Arabidopsis thaliana Phosphopantothenate--cysteine ligase 1 (PPCS1)

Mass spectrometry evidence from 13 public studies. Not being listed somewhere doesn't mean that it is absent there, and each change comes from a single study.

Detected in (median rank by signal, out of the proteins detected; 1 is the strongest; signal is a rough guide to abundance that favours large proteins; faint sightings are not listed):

  leaf epidermis [no. 1200 of 3700 (1 study)]
  leaf epidermis (Arabidopsis thaliana with Fusarium graminearum) [no. 1700 of 3600 (1 study)]
  root [no. 2700 of 7100 (4 studies, 2000 to 3600)]
  shoot [no. 3000 of 6100 (2 studies, 1800 to 4100)]
  cultured cells [no. 2400 of 3500 (1 study)]
  seed [no. 3600 of 7800 (1 study)]
  seedling [no. 3300 of 6100 (3 studies, 3000 to 3500)]

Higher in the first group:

  8 h high light vs normal light — leaves of 5-week-old Arabidopsis thaliana Col-0 plants — quantified only in WT 8 h HL (n=4)
  Cvi-0 vs Col-0, imbibed seeds, monosomal fraction — seeds of Arabidopsis thaliana accession Cvi-0 vs seeds of Arabidopsis thaliana accession Col-0 — 4.9-fold (n=3)
  Cvi-0 vs Col-0, imbibed seeds, polysomal fraction — seeds of Arabidopsis thaliana accession Cvi-0 vs seeds of Arabidopsis thaliana accession Col-0 — 4.5-fold (n=3)
  nitrogen starvation vs control with nitrogen, in atg5 knockout — Arabidopsis thaliana plants — 1.5-fold (n=4)